Metabolites in mouse Fh1fl/fl kidney epithelial cells treated with non-targeting siRNA

These immortalized mouse kidney epithelial cells carry a floxed but intact Fh1 gene, which encodes fumarate hydratase, the TCA-cycle enzyme that converts fumarate to malate. They serve as the FH-proficient control for Fh1-deleted clones. The cells were reverse-transfected with a non-targeting control siRNA and cultured for 72 hours before polar metabolites were extracted and measured by HILIC LC-MS.

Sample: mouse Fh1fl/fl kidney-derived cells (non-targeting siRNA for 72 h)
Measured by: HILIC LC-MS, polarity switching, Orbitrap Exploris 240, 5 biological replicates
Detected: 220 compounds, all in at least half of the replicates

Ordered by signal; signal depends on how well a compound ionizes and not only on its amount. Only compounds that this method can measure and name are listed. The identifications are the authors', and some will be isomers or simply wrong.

1. Glycerophosphocholine
2. Phosphocholine
3. Proline
4. Creatine
5. Glutamine
6. Betaine
7. Phenylalanine
8. Leucine
9. Isoleucine
10. Lactic acid
11. Valine
12. Threonine
13. Tyrosine
14. Pantothenic acid
15. Glutathione
16. Methionine
17. Pyroglutamic acid
18. Alanine
19. Hexitol
20. Glutamic acid
21. GABA
22. Arginine
23. Tryptophan
24. CAR 2:0
25. Histidine
26. Malic acid
27. SM with a 16:0 acyl chain
28. Taurine
29. beta-Alanine
30. Inositol
31. N-Acetylserine
32. Indole-3-acrylic acid
33. Carnitine
34. Aspartic acid
35. UDP-N-acetylglucosamine
36. Glycerol 2-phosphate
37. Pyridoxine
38. CAR 4:0
39. Phosphocreatine
40. Creatinine
41. Palmitic acid
42. S-Adenosylmethionine
43. NAD+
44. UDP-glucose
45. ATP
46. CAR 3:0
47. Glycyl-glutamic acid
48. gamma-Glutamylglycine
49. Stearic acid
50. 2-Oxoglutaric acid
51. 3-Methylhistidine
52. gamma-Glutamylleucine
53. 1-Methylhistidine
54. Choline
55. Pentitol
56. Dihydrobiopterin
57. Glycine
58. Succinic acid
59. Lysine
60. Palmitoylethanolamide
61. Erythronic acid or Threonic acid
62. AMP
63. CAR 5:0
64. Serine
65. 4-Hydroxyproline
66. ADP
67. Pyruvic acid
68. gamma-Glutamylvaline
69. Hypotaurine
70. 1-Methylnicotinamide
71. N-Acetylglutamine
72. N-Acetylaspartic acid
73. Nicotinamide
74. Glyceraldehyde 3-phosphate
75. UDP
76. 2-Phosphoglyceric acid or 3-Phosphoglyceric acid
77. Pentose phosphate
78. Glucose 6-phosphate
79. Ophthalmic acid
80. Glycyl-proline
81. Oleic acid
82. Citrulline
83. Leucyl-proline
84. N2-Acetylornithine
85. N-Acetylthreonine
86. Ribothymidine
87. Hydroxyphenyllactic acid
88. Deoxycytidine
89. 4-Methyl-2-oxopentanoic acid
90. Ornithine
91. Prolyl-alanine
92. CMP-N-acetylneuraminic acid
93. N-Acetylglutamic acid
94. Sphinganine
95. Dihydroxyacetone phosphate
96. Methionine sulfoxide
97. N-Acetylmethionine
98. Dimethylarginine
99. 2-Hydroxyglutaric acid
100. 1-Methyladenosine
101. Asparagine
102. 4-Imidazolone-5-propionic acid
103. Glycerol 3-phosphate
104. Dethiobiotin
105. Fructose 6-phosphate
106. 5'-Methylthioadenosine
107. Sarcosine
108. UMP
109. Cinnamic acid
110. N-Acetylalanine
111. Glucose
112. Seryl-alanine
113. Glutathione disulfide
114. UDP-glucuronic acid
115. Myristic acid
116. Aconitic acid
117. Hexosamine phosphate
118. Palmitoleic acid
119. Cyclic ADP-ribose
120. 2-Oxoisovaleric acid
121. Leucyl-Glycine
122. Methionine sulfone
123. Phosphoserine
124. Hydroxybutyrylcarnitine
125. N6,N6,N6-Trimethyllysine
126. Adenosine
127. N6-Methyllysine
128. Glycylaspartic acid
129. Kynurenine
130. Indole-3-propionic acid
131. N-Acetylneuraminic acid
132. N-Acetylaspartylglutamic acid
133. Sedoheptulose 7-phosphate
134. Methylimidazoleacetic acid
135. CMP
136. Urocanic acid
137. N-Acetylputrescine
138. Pseudouridine
139. Stearoylethanolamide
140. Cytidine
141. gamma-Glutamylcysteine
142. GDP
143. gamma-Glutamylhistidine
144. Phosphoenolpyruvic acid
145. Cysteinylglycine
146. Nervonic acid
147. Phenylalanylproline
148. Oxalic acid
149. Cystine
150. Alanyl-isoleucine
151. Xanthine
152. NADP+
153. Pyridoxal
154. GMP
155. Homoarginine
156. Acetyl-CoA
157. CDP-choline
158. Orotic acid
159. N-Carbamoylaspartic acid
160. Leucyl-serine
161. Inosine
162. Threonyl-serine
163. 4-Hydroxyphenylpyruvic acid
164. Threonyl-glutamine
165. Threonyl-leucine
166. N6-Acetyllysine
167. CAR 16:0
168. CAR 6:0
169. Benzaldehyde
170. S-Adenosylhomocysteine
171. 4-Pyridoxic acid
172. gamma-Glutamylglutamic acid
173. Homocitrulline
174. Erythritol
175. Hexanoic acid
176. Alanyl-glutamine
177. Hypoxanthine
178. Glycyl-serine
179. N-Acetylhistidine
180. CAR 14:0
181. N-Acetylleucine
182. Dihydroorotic acid
183. CAR 5:1
184. FAD
185. Linoleic acid
186. IMP
187. Guanosine
188. N-alpha-Acetyllysine
189. ADP-ribose
190. NADPH
191. 5-Methylcytidine
192. Indole-3-carboxaldehyde
193. Uridine
194. Uracil
195. Cytosine
196. GDP-fucose
197. Arachidonic acid
198. Phe-Ala
199. Allantoin
200. 2-Methyl-3-hydroxybutyric acid
201. Carnosine
202. N-Acetylglucosamine
203. beta-Aspartyl-glycine
204. Leucyl-valine
205. 5-Hydroxyindoleacetic acid
206. Cystathionine
207. Valyl-valine
208. Glucuronic acid
209. Histidyl-valine
210. GDP-hexose
211. Indole-3-lactic acid
212. 2-Aminoheptanoic acid
213. Histidyl-isoleucine
214. Targinine
215. Coenzyme A
216. Uric acid
217. cAMP
218. Riboflavin
219. Anserine
220. Xanthosine monophosphate

Glycerophosphocholine and phosphocholine give the strongest signals, followed by proline, creatine, glutamine and betaine, which fits a cultured-cell polar extract rich in choline metabolites and osmolytes. Malic acid ranks among the more intense TCA-cycle intermediates.